**Numbl, Numb-like protein, Rattus norvegicus**

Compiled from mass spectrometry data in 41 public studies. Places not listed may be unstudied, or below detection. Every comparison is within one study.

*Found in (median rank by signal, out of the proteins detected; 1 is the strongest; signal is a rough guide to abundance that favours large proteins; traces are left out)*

- medial prefrontal cortex  #860 of 4500 (1 study)
- nucleus accumbens  #1100 of 5900 (2 studies)
- frontal cortex  #1300 of 5800 (2 studies, 1200 to 1500)
- medial amygdala  #1200 of 4500 (1 study)
- hippocampus  #1200 of 4400 (9 studies, middle half 1000 to 1700)
- bone marrow mesenchymal stromal cells  #1700 of 7300 (1 study)
- cerebellum molecular layer  #1700 of 5100 (1 study)
- neocortex  #1400 of 3300 (1 study)
- visual cortex  #1100 of 1900 (1 study)
- spinal cord  #1900 of 5500 (4 studies, 300 to 2100)
- cortical neurons  #1900 of 4700 (1 study)
- brain  #1600 of 3000 (8 studies, middle half 1300 to 1800)
- cerebellar white matter  #2100 of 4900 (1 study)
- NR8383 cells  #2300 of 6000 (1 study)
- lateral septum  #1900 of 3800 (1 study)
- neurointermediate lobe of pituitary  #3700 of 7300 (2 studies, 3200 to 4200)
- kidney  #3800 of 7600 (2 studies, 3200 to 4400)
- trigeminal ganglion  #3200 of 4800 (1 study)
- INS-1E cells  #4800 of 10000 (1 study)
- cardiomyocytes  #3800 of 5500 (1 study)

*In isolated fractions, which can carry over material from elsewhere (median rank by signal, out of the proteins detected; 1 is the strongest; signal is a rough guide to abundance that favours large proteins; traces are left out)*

- brain, synaptic vesicles  #350 of 2300 (2 studies, 240 to 470)
- frontal cortex, synaptosomes  #1400 of 6700 (1 study)
- INS-1E cells, nucleus  #2300 of 9300 (1 study)

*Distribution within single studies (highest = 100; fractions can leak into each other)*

- brain 100, lung 14, testis 11
- fractions of INS-1E cells: nucleus 100, membranes 43, whole 27, cytoplasm 8

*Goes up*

- neonatal rat ventricular myocytes in culture; Tbx18 transduction vs GFP transduction: 2.1x (n=5)
- rat PC12 cells (total cell lysate); ATG5 knockout vs wild type: quantified only in ATG5 KO (n=3)

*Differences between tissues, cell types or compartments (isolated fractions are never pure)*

- Rattus norvegicus brain; synaptic vesicle fraction vs synaptosome fraction: 8.4x higher (n=3)
- Rattus norvegicus INS-1E cells; cytoplasm vs total lysate: 4.3x lower (n=3)
- Rattus norvegicus INS-1E cells; nucleus vs total lysate: 3.6x higher (n=3)